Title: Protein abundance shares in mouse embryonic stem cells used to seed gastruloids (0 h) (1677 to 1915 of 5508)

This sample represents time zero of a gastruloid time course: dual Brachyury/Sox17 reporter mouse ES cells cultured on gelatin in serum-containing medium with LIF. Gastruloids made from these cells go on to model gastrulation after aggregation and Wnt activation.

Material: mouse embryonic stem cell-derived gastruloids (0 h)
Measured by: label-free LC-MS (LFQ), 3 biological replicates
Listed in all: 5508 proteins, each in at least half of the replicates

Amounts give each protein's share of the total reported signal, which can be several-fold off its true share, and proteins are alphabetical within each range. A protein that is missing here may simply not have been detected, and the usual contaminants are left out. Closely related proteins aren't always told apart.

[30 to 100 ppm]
Acot7; Acot9/Acot10; Ada; Adnp; Adrm1; Afg3l2; Akap1; Akr1b10; Alad; Aldoc; Amt; Anxa4; Arl6ip1; Armc6; Arpc5; Atp1b3; Atp5f1e; Bcam; Bckdha; Bod1l; Bola2; Carnmt1; Casp3; Ccar2; Ccdc124; Ccdc6; Cdc16.
Chtop; Cisd1; Clasp2; Clpx; Cnpy2; Cope; Cops8; Cpne1; Cpox; Cstf1; Ctcf; Cth; Cyb5b; Dad1; Dars2; Denr; Dhx8; Dicer1; Dimt1; Dlg1; Dnaaf5; Dnajb11; Dpf2; Dynlrb1; Eci1; Emc8; Eps15l1.
Ercc6l; Ero1a; Erp29; Erp44; Espl1; Exosc2; Exosc7; Exosc9; Faf2; Fam114a2; Fam162a; Far1; Fdft1; Fmr1; Fnta; Gar1; Gbf1; Get4; Gja1; Glul; Glyr1; Gnai3; Gng2; Gnl1; Gnpda1; Gnpnat1; Gtf2f1.
Gtf3c1; Guk1; Hmgn5; Hnrnpdl; Hnrnph2; Hpf1; Igf2r; Impa2; Jarid2; Kdm3b; Kpna1; Krr1; Lsg1; Lsm4; Lss; Ltn1; M6pr; Mad1l1; Map2k4; Mapk14; Mark2; Mbd3; Mcmbp; Metap2; Mphosph10; Mrpl1; Mrps22.
Mrps27; Mrps9; Mtor; Mtpn; Myo18a; Nacc1; Ndc1; Ndufs2; Nemf; Nhp2; Niban2; Nif3l1; Nmral1; Nmt2; Nnt; Noc3l; Nop10; Nop9; Npc2; Nudcd1; Nudt21; Nup43; Nup88; Ociad1; Pbrm1; Pcm1; Pcmt1.
Pdcd10; Pdlim5; Pepd; Pfdn4; Pfkm; Pgm1; Pgm2; Pgrmc1; Pgrmc2; Phax; Phf6; Plcb3; Plekhf2; Plpbp; Pola1; Pold2; Pole; Por; Ppan; Ppp1cc; Ppp1r2; Ppp4c; Ppp4r2; Ppp6c; Prim1; Prim2; Prmt3.
Psap; Psrc1; Ptpn11; Ptpn6; Pxn; Pycr3; Pyst3; Qki; Rab8a; Rab9a; Rabgap1; Rap1gds1; Rbm10; Rcl1; Rexo4; Rida; Rnf114; Rnps1; Rpa3; Rpp30; Rprd1b; Rras2; Rsf1; Rsu1; Rtf1; Rtn3; Sacm1l.
Sap18; Sar1b; Sec22b; Sec23a; Sec24a; Sf3b6; Sh3gl1; Slc25a11; Slc25a20; Smarcb1; Smndc1; Snap23; Snap47; Sord; Srsf10; Stag2; Strbp; Surf4; Surf6; Swap70; Tfam; Thoc1; Thoc6; Tle3; Tln2; Tmed9; Tns3.
Top2b; Tra2a; Trmt1; Trmt2a; Tsfm; Tsnax; Ttc27; Ttf2; Ttk; Tuba4a; Twf2; Ube2c; Ublcp1; Ubr2; Ubxn7; Uqcrq; Usp26; Usp4; Usp47; Vps26a; Vps29; Zc3h18; Zmynd8.